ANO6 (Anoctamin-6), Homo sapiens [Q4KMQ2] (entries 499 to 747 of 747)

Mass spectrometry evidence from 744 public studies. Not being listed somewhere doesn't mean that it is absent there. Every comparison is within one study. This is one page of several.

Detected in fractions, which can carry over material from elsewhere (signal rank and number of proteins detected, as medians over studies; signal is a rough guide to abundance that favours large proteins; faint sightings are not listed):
  glomerulus, cellular fraction; #200 of 2300 (1 study)
  B cells, cell surface (Homo sapiens with Human gammaherpesvirus 4); #88 of 410 (1 study)
  PANC-1 cells, extracellular vesicles; #230 of 2500 (1 study)
  MIA PaCa-2 cells, cell surface; #180 of 1300 (1 study)
  Caco-2 cells, extracellular vesicles; #200 of 1700 (1 study)
  CD4+ T cells, cell surface; #100 of 420 (1 study)
  AMO-1 cells, cell surface; #260 of 2600 (3 studies, 210 to 320)
  monocyte-derived macrophages, cell surface; #170 of 890 (1 study)
  NBL-S cells, plasma membrane; #410 of 4800 (1 study)
  NB-EBC1 cells, plasma membrane; #420 of 5000 (1 study)
  platelets, extracellular vesicles; #180 of 810 (1 study)
  CD138+ myeloma plasma cells, cell surface; #140 of 510 (1 study)
  T128 cells, cell surface; #340 of 2800 (1 study)
  A549 cells, early endosomes (Homo sapiens with Influenza A virus); #580 of 7400 (1 study)
  BJAB cells, cell surface; #210 of 940 (1 study)
  MT-2 cells, extracellular vesicles (Homo sapiens with human T-lymphotropic virus 1); #160 of 570 (1 study)
  lung adenocarcinoma cell lines, membranes; #330 of 2200 (1 study)
  LAPC-4 cells, extracellular vesicles; #540 of 5600 (1 study)
  MM.1S cells, cell surface; #400 of 2900 (1 study)
  ARPE-19 cells, early endosomes; #380 of 2600 (1 study)
  IMR-5 cells, plasma membrane; #510 of 4500 (1 study)
  urine, extracellular vesicles; #280 of 1300 (2 studies, 210 to 340)
  amniotic fluid, extracellular vesicles; #490 of 4100 (2 studies, 290 to 690)
  RPMI 8226 cells, cell surface; #440 of 2900 (2 studies, 370 to 500)
  NLF cells, plasma membrane; #540 of 4300 (1 study)
  trophectoderm stem cells, extracellular vesicles; #390 of 2300 (1 study)
  A549 cells, late endosomes (Homo sapiens with Influenza A virus); #730 of 7200 (1 study)
  kidney tubulointerstitium, cellular fraction; #390 of 2000 (1 study)
  blood plasma, extracellular vesicles; #430 of 2300 (2 studies, 360 to 510)
  carotid atherosclerotic plaque, extracellular vesicles; #300 of 1100 (1 study)
  SW480 cells, extracellular vesicles; #420 of 2000 (1 study)
  iPSC-derived astrocytes, extracellular vesicles; #570 of 3600 (1 study)
  SK-N-AS cells, plasma membrane; #620 of 4400 (1 study)
  SK-N-BE(2)-C cells, plasma membrane; #670 of 4900 (1 study)
  neuroblastoma xenograft, plasma membrane; #640 of 4300 (1 study)
  iPSC-derived astrocytes, extracellular vesicles (Homo sapiens with JC polyomavirus); #600 of 3600 (1 study)
  myeloma plasma cells, cell surface; #450 of 2000 (1 study)
  retinal pigment epithelium, mitochondria-enriched fraction; #700 of 4100 (1 study)
  MOLM-14 cells, extracellular vesicles; #580 of 2800 (1 study)
  ARPE-19 cells, late endosomes; #530 of 2400 (1 study)
  spinal cord, synaptoneurosomes; #810 of 5500 (1 study)
  appendix, lysosome-enriched fraction; #510 of 2100 (1 study)
  fibroblasts, organelles; #940 of 6700 (1 study)
  brain microvascular endothelial cells, extracellular vesicles; #450 of 1500 (1 study)
  MRC-5 cells, membranes; #630 of 2800 (1 study)
  Jurkat cells, extracellular vesicles; #810 of 4600 (1 study)
  glioblastoma cells, mitochondria-associated membranes; #1000 of 7500 (1 study)
  fibroblasts, organelles (Homo sapiens with Murine respirovirus); #1000 of 6700 (1 study)
  Kelly cells, plasma membrane; #720 of 3400 (1 study)
  SHEP21N cells, membranes; #710 of 3200 (1 study)
  vascular smooth muscle cells, extracellular vesicles; #830 of 3900 (1 study)
  ascites, extracellular vesicles; #750 of 2900 (1 study)
  SH-SY5Y cells, mitochondria; #760 of 3000 (1 study)
  virions (Zaire ebolavirus with Homo sapiens); #840 of 3300 (1 study)
  Huh7 cells, cytoplasm; #1100 of 5700 (1 study)
  cerebral cortex, microvessels; #1200 of 6100 (1 study)
  rhabdomyosarcoma cells, membranes; #1200 of 4500 (1 study)
  nasal epithelial cells, mucus; #1200 of 4000 (1 study)
  HEK293 cells, mitochondria; #1600 of 7000 (2 studies, 1300 to 2000)
  fibroblasts, nucleus (Homo sapiens with Murine respirovirus); #1900 of 6600 (1 study)
  fibroblasts, nucleus; #2000 of 6600 (1 study)

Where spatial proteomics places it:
  plasma membrane; Flp-In 293 cells, HFFF2 cells, fibroblasts, U2OS cells, SGBS preadipocytes, iNeurons, CFBE41o- cells, A549 cells

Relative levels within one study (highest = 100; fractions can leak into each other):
  biliary tract cancer cell lines 100, kidney cancer cell lines 69, upper aerodigestive tract cancer cell lines 61, thyroid cancer cells 60, down to endometrium cancer cell lines 14
  HBMEC/ciB cells plasma membrane 100, hCMEC/D3 cells plasma membrane 71, HBMEC/ciB cells crude membranes 53, hCMEC/D3 cells crude membranes 35
  MDA-MB-157 cells 100, BT-20 cells 97, HCC1143 cells 94, T47D cells 74, down to CAL-51 cells 37
  SUM185PE cells 100, MDA-MB-231 cells 91, BT-549 cells 80, MDA-MB-468 cells 72, down to MDA-MB-453 cells 33
  hepatic stellate cells 100, Kupffer cells 65, liver sinusoidal endothelial cells 36, hepatocytes 18
  foreskin fibroblasts 100, embryoid bodies 39, induced pluripotent stem cells 38
  embryoid bodies 100, foreskin fibroblasts 80, embryonic stem cells 52
  SEM cells cell surface 100, KOPN-8 cells cell surface 98, REH cells cell surface 97, TOM-1 cells cell surface 90, down to BEL-1 cells cell surface 26
  THP-1 cells 100, ML-2 cells 59, OCI-AML3 cells 57, MM1 cells 41, down to KG-1a cells 6
  RPMI-7951 cells 100, SK-MEL-3 cells 81, A375 cells 60, SH-4 cells 52, down to SK-MEL-1 cells 6
  TALL-104 cells 100, COG-LL-394h cells 84, HPB-ALL cells 77, CCRF-HSB-2 cells 71, down to KARPAS-45 cells 33
  KYSE-270 cells 100, SU.86.86 cells 96, COR-L24 cells 86
  Caco-2 cells membranes 100, PNT2 cells membranes 10
  HUVEC 100, iPSC-derived endothelial cells 65, induced pluripotent stem cells 24
  fractions of trophectoderm stem cells: extracellular vesicles 100, nanovesicles 12, whole 9
  SK-N-AS cells 100, Jurkat cells 58, CAL-33 cells 40, HEK293T cells 16
  RPE1 cells 100, U2OS cells 91, HCT116 cells 73, HEK293T cells 47
  HuH-1 cells 100, PLC/PRF/5 cells 99, SNU-387 cells 94, HepG2 cells 83, down to Hep3B cells 12
  NCI-H1975 cells 100, Jurkat cells 92, LPS141 cells 86, A431 cells 85, down to MCF7 cells 32
  AsPC-1 cells 100, HPAC cells 39, Panc 10.05 cells 31, SW1990 cells 24, down to MIA PaCa-2 cells 15
  HepG2 cells 100, Jurkat cells 79, GAMG cells 79, U2OS cells 38, down to K562 cells 9
  HuH-1 cells 100, PLC/PRF/5 cells 99, SNU-387 cells 93, HepG2 cells 83, down to Hep3B cells 12
  GIN31 cells 100, astrocytes 67, GIN8 cells 43, GIN28 cells 33
  fractions of MDA-MB-231 cells: large extracellular vesicles 100, motile vesicles 61, blebbisomes 46, small extracellular vesicles 33

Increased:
  6 Gy irradiation (48 h) vs untreated, in PBRM1 knockout cells [human 1BR3-hTERT immortalized fibroblasts]: 1.4× (n=2)
  3D culture vs 2D adherent culture, control shGFP cells [human A673 Ewing sarcoma cells]: 1.4× (n=3)
  adipogenic differentiation (14 days) vs undifferentiated [human bone marrow-derived mesenchymal stromal cells expanded in culture]: 1.9× (n=5)
  100 µM paraquat (24 h) vs untreated [primary human brain microvascular endothelial cells expanded in culture]: 1.9× (n=3)
  1% O2 vs 20% O2 for 7 days [primary human coronary artery endothelial cells cultured for 7 days]: 1.6× (n=5)
  FBL knockdown vs scrambled control, 48 h [cultured human cells]: 1.3× (n=3)
  FBL knockdown vs scrambled control, 96 h [cultured human cells]: 1.6× (n=3)
  doxycycline-induced anti-PRSS35 shRNA vs anti-PRSS35 shRNA without doxycycline (DMSO) [extracellular matrix purified from cultured human dermal fibroblasts with inducible shRNA, treated with sorbitol]: 2.5× (n=3)
  rosiglitazone vs solvent control [adipocytes differentiated in culture from stromal vascular fraction cells of human subcutaneous adipose tissue]: 1.6× (n=7)
  embryoid body differentiation vs undifferentiated stem cells [embryoid bodies differentiated from human H9 embryonic stem cells vs human H9 embryonic stem cells]: 1.3× (n=3)
  embryoid body differentiation vs undifferentiated stem cells [embryoid bodies differentiated from human HS980 embryonic stem cells vs human HS980 embryonic stem cells]: 1.9× (n=3)
  Alzheimer's disease (Braak 4-6) vs non-demented controls (Braak 0-3) [frontal cortex tissue homogenates from human donors]: 1.6× (n=30)
  cerebral amyloid angiopathy vs non-demented controls (Braak 0-3) [frontal cortex tissue homogenates from human donors]: 1.8× (n=5)
  gefitinib-resistant HCC827/GR vs parental HCC827 [human HCC827 lung adenocarcinoma cells]: 2.8× (n=3)
  simvastatin (25 µM, 48 h) vs vehicle control [human HepG2 cells]: 2.5× (n=3, technical repeats)
  induced hepatocytes vs iPSCs, both control [induced hepatocytes differentiated from human iPSCs in culture vs human induced pluripotent stem cells]: 2.7× (n=5)
  Ngn2-induced neurons (18 days) vs hiPSCs [human hiPSC-derived Ngn2-induced neurons vs human hiPSCs]: 3.3× (n=2)
  day 1 vs day 0 of neuronal differentiation [H9 human embryonic stem cells differentiating into induced neurons by NGN2 induction]: 2.6× (n=2)
  day 2 vs day 0 of neuronal differentiation [H9 human embryonic stem cells differentiating into induced neurons by NGN2 induction]: 3.4× (n=2)
  day 4 vs day 0 of neuronal differentiation [H9 human embryonic stem cells differentiating into induced neurons by NGN2 induction]: 2.8× (n=2)
  day 6 vs day 0 of neuronal differentiation [H9 human embryonic stem cells differentiating into induced neurons by NGN2 induction]: 2.6× (n=2); this study has 3 more such comparisons
  day 60 vs day 5 of maturation, wild type [human iPSC-derived cardiomyocytes]: 5.4× (n=3)
  day 60 vs day 5 of maturation, cTnC D65A mutant [human iPSC-derived cardiomyocytes]: 7.1× (n=3)
  iPSC-derived endothelial cells (day 21) vs undifferentiated iPSCs [human iPSC-derived endothelial cells vs human induced pluripotent stem cells]: 2.7× (n=3)
  day 17 of differentiation vs day 0 [human induced pluripotent stem cells differentiated into keratinocytes in culture]: 4× (n=5)
  day 7 of differentiation vs day 0 iPSCs [human Ff-I01 iPSCs differentiated into hepatocyte-like cells in 2D culture]: 1.7× (n=3)
  day 9 of differentiation vs day 0 iPSCs [human Ff-I01 iPSCs differentiated into hepatocyte-like cells in 2D culture]: 2.6× (n=3)
  day 11 of differentiation vs day 0 iPSCs [human Ff-I01 iPSCs differentiated into hepatocyte-like cells in 2D culture]: 2.9× (n=3)
  day 13 of differentiation vs day 0 iPSCs [human Ff-I01 iPSCs differentiated into hepatocyte-like cells in 2D culture]: 4.2× (n=3); this study has 2 more such comparisons
  apical-out suspension culture vs Matrigel culture, both in differentiation medium for 6 days [human jejunal enteroids derived from adult stem cells]: 2.3× (n=4)
  PMA vs untreated, in SNORD127-inactivated cells [human K562 cells with SNORD127 gene inactivated]: 1.7× (n=3)
  PMA vs untreated, in SNORD98-inactivated cells [human K562 cells with SNORD98 gene inactivated]: 1.8× (n=4)
  PMA vs untreated, in SNORD91A-inactivated cells [human K562 cells with SNORD91A gene inactivated]: 1.6× (n=4)
  ATP6V1E1 knockdown vs non-targeting control [lysosomes isolated by Lyso-IP from human K562 CRISPRi cells (total lysosomal extract)]: 1.4× (n=3)
  differentiation day 2 (48 h) vs proliferating myoblasts (day -1) [immortalized human KM155C25 skeletal muscle satellite cells]: 1.4× (n=3)
  differentiation day 3 (72 h) vs proliferating myoblasts (day -1) [immortalized human KM155C25 skeletal muscle satellite cells]: 1.6× (n=3)
  differentiation day 4 (96 h) vs proliferating myoblasts (day -1) [immortalized human KM155C25 skeletal muscle satellite cells]: 1.8× (n=3)
  hepatocellular carcinoma tumor vs adjacent non-tumor tissue [liver tissue from patients with hepatocellular carcinoma]: 1.9× (n=124)
  doxycycline-induced expanded PABPN1 (Ala16) vs vehicle [cytosolic fraction of human MB135 myoblasts with inducible PABPN1 Ala16]: 1.6× (n=3)
  TGF-β1 (10 days) vs untreated [human MCF10A cells]: 1.5× (n=2)
  STARD7 shRNA knockdown vs control shRNA [human MCF7 breast cancer cells]: 1.6× (n=3)
  palbociclib (7 days) vs DMSO, in serum-containing medium [human MDA-MB-231 breast cancer cells]: 1.7× (n=2)
  palbociclib (7 days) vs DMSO, serum-free medium for the last 24 h [human MDA-MB-231 breast cancer cells]: 1.5× (n=3)
  radioresistant vs parental (radiosensitive) [human MDA-MB-231 triple-negative breast cancer cells]: 2.4× (n=3)
  RMC-7977 (168 h) vs DMSO [human PANC-1 pancreatic cancer cells]: 2.1× (n=3)
  500 nM brequinar (7 days) vs DMSO [human PaTu-8902 pancreatic cancer cells]: 1.5× (n=3)
  5 uM brequinar (7 days) vs DMSO [human PaTu-8902 pancreatic cancer cells]: 1.5× (n=3)
  day 3 vs day 0 of neuronal induction, 2D culture [human ReNcell neural stem cells differentiated into neurons]: 1.7× (n=2)
  day 8 vs day 0 of neuronal induction, 2D culture [human ReNcell neural stem cells differentiated into neurons]: 2.1× (n=2)
  day 18 vs day 0 of neuronal induction, 2D culture [human ReNcell neural stem cells differentiated into neurons]: 1.7× (n=2)
  day 3 vs day 0 of neuronal induction, 3D culture [human ReNcell neural stem cells differentiated into neurons]: 1.4× (n=2); this study has 2 more such comparisons
  palbociclib 6 days vs 2 days [human RPE1 cells arrested in G1 with palbociclib]: 1.7× (n=3)
  retinoic acid (7 days) vs vehicle [human SH-SY5Y neuroblastoma cells]: 1.7× (n=3)
  retinoic acid in 10% FBS for 6 days vs undifferentiated [human SH-SY5Y neuroblastoma cells]: 2.5× (n=3)
  retinoic acid then retinoic acid plus TPA in 10% FBS for 6 days vs undifferentiated [human SH-SY5Y neuroblastoma cells]: 1.7× (n=3)
  retinoic acid in 3% FBS for 6 days vs undifferentiated [human SH-SY5Y neuroblastoma cells]: 2× (n=3)
  500 nM decitabine vs untreated [human SKOV3-IP1 ovarian cancer cells]: 7.6× (n=3)
  hypoxia vs normoxia, both at pH 7.4 [human SW1222 colorectal cancer cells]: 1.8× (n=3)
  hypoxia vs normoxia, both at pH 6.4 [human SW1222 colorectal cancer cells]: 2.3× (n=3)
  acidic pH 6.4 vs pH 7.4, both in hypoxia [human SW1222 colorectal cancer cells]: 1.6× (n=3)
  SW620 vs SW480 cells [human SW620 colorectal adenocarcinoma cells vs human SW480 colorectal adenocarcinoma cells]: 1.5× (n=3)
  semantic dementia vs non-demented controls [laser-microdissected grey matter of temporal cortex from human post-mortem brain]: 2.3× (n=22)
  early-onset Alzheimer's disease vs age-matched cognitively unimpaired younger controls [post-mortem middle temporal lobe grey matter from human donors]: 2.2× (n=11)
  late-onset Alzheimer's disease vs age-matched cognitively unimpaired older controls [post-mortem middle temporal lobe grey matter from human donors]: 1.5× (n=31)
  MVA infection (12 h) vs mock-infected (12 h) [PMA-differentiated human THP-1 macrophages]: 1.4× (n=2)
  MVA infection with cytosine arabinoside (12 h) vs mock-infected (12 h) [PMA-differentiated human THP-1 macrophages]: 1.3× (n=2)

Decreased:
  adrenocortical tumour vs normal adrenal tissue [adrenal gland tissue from children]: 2.6× (n=32)
  SARS-CoV-2 infection vs mock [primary human brain astrocytes cultured from healthy cortical tissue]: 1.3× (n=3)
  EBV infection (2 days) vs uninfected [primary B cells isolated from human peripheral blood and cultured]: 1.5× (n=3)
  EBV infection (4 days) vs uninfected [primary B cells isolated from human peripheral blood and cultured]: 1.5× (n=3)
  triple-negative breast tumor vs matched adjacent non-tumor tissue [surgically resected breast tissue from patients with triple-negative breast cancer]: 1.8× (n=9)
  directed maturation protocol vs serum-free protocol [human pluripotent stem cell-derived cardiac organoids]: 1.6× (n=4)
  day 70 vs day 0 of differentiation [human cerebral organoids derived from stem cells]: 1.4× (n=4)
  day 120 vs day 0 of differentiation [human cerebral organoids derived from stem cells]: 1.6× (n=4)
  neoplastic parenchyma vs histologically healthy acinar parenchyma [microdissected parenchymal regions of pancreas from pancreatic ductal adenocarcinoma patients]: 2.1× (n=9)
  invasive carcinoma vs FOXJ1-negative epithelium [laser-microdissected epithelial cells from human fallopian tube lesions and high-grade serous carcinoma]: 1.7× (n=6)
  5 µM FRB56 vs untreated [patient-derived GNS166 glioma stem cells cultured as adherent neural stem cell cultures]: 1.5× (n=4)
  heat shock vs control [crude chromatin fraction of human HEK293 cells]: 1.7× (n=3)
  HCMV infection (72 h) vs mock, in wild-type cells [human HFF-1 foreskin fibroblasts]: 1.8× (n=4)
  HCMV infection (72 h) vs mock, in ZAP knockout cells [human HFF-1 foreskin fibroblasts]: 1.8× (n=4)
  CD44 siRNA knockdown vs control [human Hs578T breast cancer cells]: 1.4× (n=3)
  iPSC 201B7 vs parental dermal fibroblasts [human induced pluripotent stem cells 201B7 vs human dermal fibroblasts HDF1388 in culture]: 2.9× (n=3)
  aneurysm tissue without thrombus vs control aorta [infrarenal abdominal aorta tissue from human adults]: 7.2× (n=5)
  passage 0 vs day 17 of differentiation [human induced pluripotent stem cells differentiated into keratinocytes in culture]: 1.5× (n=5)
  day 14 of neuronal differentiation vs undifferentiated iPSCs [human KOLF2.1J iPSCs differentiated into neurons in culture]: 1.6× (n=5)
  day 21 of neuronal differentiation vs undifferentiated iPSCs [human KOLF2.1J iPSCs differentiated into neurons in culture]: 2× (n=5)
  day 28 of neuronal differentiation vs undifferentiated iPSCs [human KOLF2.1J iPSCs differentiated into neurons in culture]: 2× (n=5)
  day 5 vs day 3 of doxycycline-induced NGN3 differentiation [human NGN3-inducible iPSC-derived neurons (NGN3m line) differentiated in culture]: quantified only in Day 3 (n=3)
  LNCaP prostate cancer cells vs benign RWPE-1 cells, both in MEM [human LNCaP prostate cancer cells vs human RWPE-1 benign prostate epithelial cells]: 2.5× (n=3)
  lung tumor vs normal tumor-adjacent tissue [lung tissue of non-small cell lung cancer patients]: 2.2× (n=25)
  long-term estrogen-deprived (LTED) vs parental, both serum-starved and unstimulated [human MCF7 breast cancer cells]: 2.2× (n=3)
  CD44 siRNA knockdown vs control [human MDA-MB-468 breast cancer cells]: 1.5× (n=3)
  interferon gamma (M1 polarisation) vs M-CSF-only control [surface proteins of human monocyte-derived macrophages differentiated in culture from CD14+ blood monocytes]: 1.7× (n=2)
  M1 polarization (LPS + IFN-gamma) vs M2 polarization (IL-4 + IL-13) [in vitro polarized macrophages derived from blood monocytes of healthy donors]: 1.6× (n=3)
  acinar cell carcinoma vs normal [formalin-fixed paraffin-embedded pancreas tissue from people]: 1.6× (n=9)
  PC3 prostate cancer cells vs benign RWPE-1 cells, both in MEM [human PC3 prostate cancer cells vs human RWPE-1 benign prostate epithelial cells]: 1.7× (n=3)
  palbociclib alone (enlarged) vs palbociclib plus Torin1 for 6 days [human RPE1 cells arrested in G1 with palbociclib]: 1.7× (n=3)
  enlarged cells vs contact-inhibited cells, both in palbociclib for 6 days [human RPE1 cells arrested in G1 with palbociclib]: 1.7× (n=3)
  differentiated vs undifferentiated, wild type [human SH-SY5Y neuroblastoma cells]: 2.2× (n=3)

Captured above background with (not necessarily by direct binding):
  HA-calnexin pull-down vs HA tag alone, mock-infected [anti-HA pull-downs from human A549 cells constitutively expressing HA-tagged proteins]: quantified only in CNX mock (n=4)
  HA-SARS-CoV-2 ORF3 pull-down vs control pull-down [anti-HA pull-downs from human A549 cells expressing HA-tagged viral proteins]: quantified only in SARS2 ORF3 (n=4)
  HA-SARS-CoV-2 NSP6 pull-down vs control pull-down [anti-HA pull-downs from human A549 cells expressing HA-tagged viral proteins]: 4.4× (n=4)
  wild-type KRAS PhastID pull-down vs no-bait control [PhastID proximity-labeling streptavidin pull-downs from human A549 cells]: quantified only in KRAS WT bait (n=3)
  KRAS G12C PhastID pull-down vs no-bait control [PhastID proximity-labeling streptavidin pull-downs from human A549 cells]: quantified only in KRAS G12C bait (n=3)
  KRAS G12D PhastID pull-down vs no-bait control [PhastID proximity-labeling streptavidin pull-downs from human A549 cells]: quantified only in KRAS G12D bait (n=3)
  CD9-TurboID vs cytosolic TurboID, 30 min biotin [streptavidin pull-downs of biotinylated proteins from CD9-knockout human A549 lung epithelial cells]: quantified only in CD9 uninfected 30 min (n=3)
  CD9-TurboID vs cytosolic TurboID, 60 min biotin [streptavidin pull-downs of biotinylated proteins from CD9-knockout human A549 lung epithelial cells]: quantified only in CD9 uninfected 60 min (n=3)
  CD9-TurboID vs cytosolic TurboID, 240 min biotin [streptavidin pull-downs of biotinylated proteins from CD9-knockout human A549 lung epithelial cells]: quantified only in CD9 uninfected 240 min (n=3)
  anti-PD-L1 proximity biotinylation pull-down vs IgG1 isotype control [streptavidin pull-downs of surface proximity-biotinylated proteins from human BLM melanoma cells]: 5× (n=3)
  x-alk-TA probe with UV vs without UV [neutravidin pull-downs of clicked probe-labeled proteins from human epithelial cancer cells]: quantified only in x-alk-TA UV (n=4)
  TurboID-NUDT5 vs TurboID-GFP [streptavidin pull-downs from human HEK293 Flp-In cells expressing doxycycline-induced TurboID-NUDT5, grown with adenosine and biotin vs streptavidin pull-downs from human HEK293 Flp-In cells expressing doxycycline-induced TurboID-GFP, grown with adenosine and biotin]: 2× (n=3)
  biotinylated glycoproteins vs non-biotinylated background, parental cells [cell surface of human 293T cells]: 130× (n=4)
  biotinylated glycoproteins vs non-biotinylated background, TECPR2 mutant cells [cell surface of human 293T cells]: 270× (n=4)
  IRE1α-TurboID vs V5-TurboID control, both with tunicamycin [streptavidin pull-downs of biotinylated proteins from human HMC-1.2 mast cell leukemia cells expressing IRE1α-TurboID vs streptavidin pull-downs of biotinylated proteins from human HMC-1.2 mast cell leukemia cells expressing V5-TurboID]: quantified only in IRE1a TM (n=3)
  APH1A-miniTurbo pull-down vs GFP-miniTurbo, both DMSO [streptavidin pull-downs of miniTurbo proximity labelling in human KBM7 cells]: 5.4× (n=3)
  IFNAR1-TurboID vs Lyn11-GFP-TurboID, both with IFN-α2 for 60 min [streptavidin pull-downs of biotinylated proteins from human MRC-5/hTERT lung fibroblasts expressing TurboID fusions]: quantified only in IFNAR1 60 min (n=3)
  endocytosed biotinylated capture vs control capture, hypoxia [streptavidin pull-downs from patient-derived glioblastoma culture U3047MG]: 26× (n=3)
  surface-biotinylated capture vs control capture, hypoxia [streptavidin pull-downs from patient-derived glioblastoma culture U3017MG]: 6.9× (n=3)
  endocytosed biotinylated capture vs control capture, hypoxia [streptavidin pull-downs from patient-derived glioblastoma culture U3017MG]: 16× (n=3)
  HILPDA-TurboID pull-down vs NES-TurboID pull-down [streptavidin pull-downs from human RCC4 clear cell renal carcinoma cells expressing TurboID fusions]: 3× (n=2)
  OB-b3 probe (1 µM) vs null probe (20 µM) [biotin-azide Neutravidin pull-downs of photo-crosslinked probe-labelled proteins from human SJSA-1 cells]: quantified only in OB-b3 probe (n=4)
  basolateral biotinylated pull-down vs non-biotinylated background [NeutrAvidin pull-downs from polarized human T84 cell monolayers on transwell inserts]: 6.1× (n=4)
  NS4A BioID vs negative control [BioID proximity-labelled proteins from human T-REx HEK293 cells]: 9.1× (n=4)
  NS4B BioID vs negative control [BioID proximity-labelled proteins from human T-REx HEK293 cells]: 8.3× (n=4)
  biotin-labelled surface pull-down vs no-biotin control [surface-biotinylated proteins from human U-87 MG glioblastoma cells]: quantified only in U87 biotin (n=3)
  surface-biotinylated capture vs control capture, normoxia [streptavidin pull-downs from human U87MG glioma cells]: quantified only in Surface normoxia (n=3)
  surface-biotinylated capture vs control capture, hypoxia [streptavidin pull-downs from human U87MG glioma cells]: 57× (n=3)
  endocytosed biotinylated capture vs control capture, normoxia [streptavidin pull-downs from human U87MG glioma cells]: quantified only in Endocytosed normoxia (n=3)
  endocytosed biotinylated capture vs control capture, hypoxia [streptavidin pull-downs from human U87MG glioma cells]: 120× (n=3)

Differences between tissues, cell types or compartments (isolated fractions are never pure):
  blood outgrowth endothelial cells vs umbilical vein endothelial cells, both untreated [Homo sapiens]: 1.9× higher (n=3)
  density fraction 4 (endo-lysosomal-enriched EVs) vs fraction 1 (plasma membrane-enriched EVs) [extracellular vesicles isolated by density gradient from postmortem brain tissue of individuals with Alzheimer's disease]: 2.2× higher (n=8)
  density fraction 7 (mitochondria-enriched EVs) vs fraction 4 (endo-lysosomal-enriched EVs) [extracellular vesicles isolated by density gradient from postmortem brain tissue of individuals with Alzheimer's disease]: 1.5× higher (n=8)
  density fraction 8 vs fraction 1 [extracellular vesicles isolated by density gradient from postmortem brain tissue of individuals with Alzheimer's disease]: 1.8× higher (n=5)
  P1 subpopulation vs unfractionated bulk sEVs [Homo sapiens cardiac progenitor cells extracellular vesicles]: 3.2× higher (n=4)
  P1 vs P2 subpopulation [small extracellular vesicles from human cardiac progenitor cell cultures, SEC-separated]: 2.7× higher (n=4)
  membrane/organelle fraction vs cytosol, resting cells [Homo sapiens CD4+ T cells]: 3.4× higher (n=3)
  isolated cerebral vessels vs bulk cortical tissue [cortical brain tissue of healthy adult humans]: 5.5× higher (n=4)
  non-vesicular fraction vs small EVs [conditioned medium of human DiFi colorectal cancer cells grown in a 3D hollow-fiber bioreactor]: quantified only in Small EVs (n=4)
  fibroblasts vs embryonic stem cells [Homo sapiens]: 1.5× higher (n=3)
  fibroblasts vs iPSCs [Homo sapiens]: 2.6× higher (n=3)
  foreskin fibroblasts vs H9 embryonic stem cells [Homo sapiens]: 1.5× higher (n=3)
  foreskin fibroblasts vs HS980 embryonic stem cells [Homo sapiens]: 1.5× higher (n=3)
  plasma membrane vs crude membrane in HBMEC/ciB cells [Homo sapiens HBMEC/ciB cells]: 1.9× higher (n=3)
  plasma membrane vs crude membrane in hCMEC/D3 cells [Homo sapiens hCMEC/D3 cells]: 1.7× higher (n=3)
  hepatic stellate cells vs hepatocytes [Homo sapiens]: 5.6× higher (n=3)
  HepG2 cells vs PH5CH hepatocytes [Homo sapiens]: 1.8× higher (n=3)
  HUVECs vs iPSCs [Homo sapiens]: 3.4× higher (n=3)
  MoVes vs small EVs [extracellular vesicles from human MDA-MB-231 breast cancer cells]: 1.9× higher (n=3)
  islets vs exocrine tissue, non-pregnant [Homo sapiens]: 3.2× lower (n=6)
  small extracellular vesicles vs cell lysate [human SW480 colorectal cancer cells]: quantified only in SW480 sEV (n=3)
  large extracellular vesicles vs cell lysate [human SW480 colorectal cancer cells]: quantified only in SW480 lEV (n=3)
  small extracellular vesicles vs cell lysate [human SW620 colorectal cancer cells]: quantified only in SW620 sEV (n=3)
  large extracellular vesicles vs cell lysate [human SW620 colorectal cancer cells]: quantified only in SW620 lEV (n=3)
  small membrane-bound remnants vs cell lysate [human SW620 colorectal cancer cells]: quantified only in SW620 sMB-R (n=3)
  extracellular vesicles vs whole cell lysate [Homo sapiens trophectoderm stem cells]: 12× higher (n=6)

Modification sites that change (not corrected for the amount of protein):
  S256 phosphorylation (Q4KMQ2): kinase-dead DYRK1A(K188R)-SFB vs wild-type DYRK1A-SFB overexpression [human RPE-1 retinal pigment epithelial cells]: 1.4× lower (n=4)
  S909 phosphorylation (Q4KMQ2): 30 min anti-IgM stimulation vs unstimulated, both with DMSO solvent [human BL-2 Burkitt lymphoma cells]: 1.9× higher (n=2)
  S909 phosphorylation (Q4KMQ2): 10% serum (10 min) vs untreated [human cardiac myocytes (HCM) in culture]: 2× higher (n=4)
  S909 phosphorylation (Q4KMQ2): Salmonella infection (30 min) vs uninfected [human HCT116 cells]: 2.4× higher (n=3)
  S909 phosphorylation (Q4KMQ2): Salmonella infection (2 h) vs uninfected [human HCT116 cells]: 2.4× higher (n=3)
  S909 phosphorylation (Q4KMQ2): 10% serum (10 min) vs untreated [human HepG2 cells]: 1.6× higher (n=4)
  S909 phosphorylation (Q4KMQ2): vvDD-IL2 vaccinia virus infection vs mock [human PANC-1 pancreatic carcinoma cells]: 2.2× higher (n=4)
  T160 phosphorylation (Q4KMQ2): vvDD-IL2 vaccinia virus infection vs mock [human PANC-1 pancreatic carcinoma cells]: 1.6× lower (n=4)